## Cer 18:1;O2/28:0;O

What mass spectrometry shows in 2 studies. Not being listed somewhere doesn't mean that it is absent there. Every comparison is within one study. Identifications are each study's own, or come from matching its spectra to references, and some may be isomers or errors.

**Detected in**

• ear skin (Mus musculus)  2 studies

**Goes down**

• ear skin of mice at 4 weeks of age; Spade vs wild type at 4 weeks: 1.6x (n=3)
• ear skin of mice at 8 weeks of age; Spade vs wild type at 8 weeks: 2.3x (n=4)
• ear skin of mice at 10 weeks of age; Spade vs wild type at 10 weeks: quantified only in WT 10w (n=3)